## lsm5, LSM complex subunit lsm5, Schizosaccharomyces pombe

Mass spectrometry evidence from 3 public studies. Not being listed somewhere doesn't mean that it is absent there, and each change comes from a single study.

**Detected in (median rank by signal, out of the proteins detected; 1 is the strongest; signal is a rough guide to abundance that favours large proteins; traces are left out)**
- cultured cells — no. 2200 of 3600 (1 study)

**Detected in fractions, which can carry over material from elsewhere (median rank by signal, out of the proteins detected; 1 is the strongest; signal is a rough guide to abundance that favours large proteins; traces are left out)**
- cultured cells, culture medium — no. 260 of 2800 (1 study)

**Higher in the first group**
- phosphate starvation for 12 h vs phosphate-replete medium — culture medium of Schizosaccharomyces pombe cells grown in defined synthetic medium for 12 h — 1.6× (n=3)

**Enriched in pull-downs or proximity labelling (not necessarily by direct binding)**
- Bin3-Protein A pull-down vs untagged control pull-down — Protein A pull-downs from Schizosaccharomyces pombe cells — quantified only in Bin3 bait (n=2)